## KCTD16 (BTB/POZ domain-containing protein KCTD16), Homo sapiens

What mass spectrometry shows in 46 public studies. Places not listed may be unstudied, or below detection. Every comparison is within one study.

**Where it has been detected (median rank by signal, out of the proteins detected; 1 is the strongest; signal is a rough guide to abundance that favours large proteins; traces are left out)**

- premotor cortex	rank 710 of 3700 (1 study)
- perirhinal cortex	rank 930 of 4900 (1 study)
- prefrontal cortex	rank 950 of 5000 (2 studies, 880 to 1000)
- CA1 region of hippocampus	rank 1000 of 5300 (1 study)
- appendix	rank 690 of 2000 (1 study)
- parietal cortex	rank 940 of 3700 (1 study)
- tonsil	rank 750 of 2200 (1 study)
- entorhinal cortex	rank 1100 of 4800 (1 study)
- hippocampus	rank 1200 of 4200 (3 studies, 1000 to 1500)
- cerebral cortex	rank 1400 of 5500 (5 studies, 1000 to 2300)
- temporal lobe	rank 1100 of 3800 (1 study)
- middle temporal gyrus	rank 1100 of 3200 (1 study)
- frontal cortex	rank 1200 of 3900 (4 studies, 1100 to 2000)
- white matter	rank 1600 of 6900 (1 study)
- temporal cortex	rank 1400 of 4800 (2 studies, 1300 to 1400)
- placenta	rank 990 of 2500 (1 study)
- sensorimotor cortex	rank 1200 of 3200 (1 study)
- thyroid	rank 1000 of 2200 (1 study)
- medulla oblongata	rank 1200 of 2900 (1 study)
- anus	rank 1200 of 2600 (1 study)
- dorsolateral prefrontal cortex	rank 1300 of 2800 (1 study)
- hippocampal graft (Homo sapiens with Mus musculus)	rank 2100 of 7600 (1 study)
- colorectal tumor	rank 2500 of 10000 (1 study)
- occipital cortex	rank 1600 of 3800 (1 study)
- brain	rank 2000 of 4900 (4 studies, 930 to 4200)
- choroid plexus organoids	rank 2300 of 6300 (1 study)
- dentate gyrus	rank 2300 of 4900 (1 study)
- skull bone marrow	rank 2200 of 4300 (1 study)
- substantia nigra	rank 2600 of 5000 (2 studies, 1700 to 3500)
- HUVEC	rank 3400 of 8500 (1 study)
- aortic endothelial cells	rank 3400 of 8600 (1 study)
- motor cortex	rank 2100 of 3000 (1 study)
- AML cells	rank 3200 of 6600 (1 study)
- lung endothelial cells	rank 3800 of 8500 (1 study)
- iPSC-derived midbrain dopaminergic neurons	rank 3500 of 6800 (2 studies)
- HEK293 Flp-In cells	rank 4000 of 8400 (1 study)
- kidney endothelial cells	rank 4100 of 8500 (1 study)
- brain endothelial cells	rank 4500 of 8500 (1 study)
- liver endothelial cells	rank 4500 of 8400 (1 study)
- KCNR cells	rank 5200 of 8700 (1 study)
- HEK293 cells	rank 4500 of 6400 (1 study)
- mobilized peripheral blood CD34+ cells	rank 5600 of 8300 (1 study)
- iPSC-derived dopaminergic neurons	rank 5900 of 8800 (1 study)

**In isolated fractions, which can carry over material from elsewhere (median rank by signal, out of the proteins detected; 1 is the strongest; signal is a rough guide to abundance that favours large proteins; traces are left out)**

- angular gyrus, sarkosyl-insoluble fraction	rank 340 of 7500 (1 study)
- cerebral cortex, synaptoneurosomes	rank 1000 of 5400 (1 study)

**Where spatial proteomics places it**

- plasma membrane	iNeurons

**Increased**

- TGS1 knockdown vs control shRNA — human acute myeloid leukaemia cells — 1.7x (n=3)
- cortical organoids (BrainPhys medium) vs undifferentiated iPSCs — 10-week cortical organoids differentiated from human induced pluripotent stem cells vs human induced pluripotent stem cells (UCLiOO017-A-1 line) — quantified only in BrainPhys organoid (n=3)
- Ngn2-induced neurons (18 days) vs hiPSCs — human hiPSC-derived Ngn2-induced neurons vs human hiPSCs — 13x (n=2)
- day 14 of neuronal induction vs undifferentiated iPSCs — human iPSC-derived cells carrying doxycycline-inducible NGN2, cultured feeder-free — quantified only in Day 14 neurons (n=3)
- day 8 vs day 0 of neuronal induction, 2D culture — human ReNcell neural stem cells differentiated into neurons — 1.3x (n=2)
- day 18 vs day 0 of neuronal induction, 2D culture — human ReNcell neural stem cells differentiated into neurons — 3.5x (n=2)
- day 18 vs day 0 of neuronal induction, 3D culture — human ReNcell neural stem cells differentiated into neurons — 1.8x (n=2)

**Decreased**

- day 3 vs day 0 of neuronal induction, 2D culture — human ReNcell neural stem cells differentiated into neurons — 1.6x (n=2)
- semantic dementia vs non-demented controls — laser-microdissected grey matter of temporal cortex from human post-mortem brain — 1.5x (n=22)

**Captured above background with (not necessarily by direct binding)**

- anti-AAK1 IP from wild-type vs AAK1 knockout cells — anti-AAK1 immunoprecipitates from human hTERT RPE1 cells — quantified only in wild-type IP (n=4)

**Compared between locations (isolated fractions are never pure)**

- blood outgrowth endothelial cells vs umbilical vein endothelial cells, both untreated — Homo sapiens — 4.3x lower (n=3)
- isolated cerebral vessels vs bulk cortical tissue — cortical brain tissue of healthy adult humans — 3.5x lower (n=4)
- white matter vs cortex in control brain — laser-microdissected formalin-fixed post-mortem human brain tissue — 15x lower (n=3)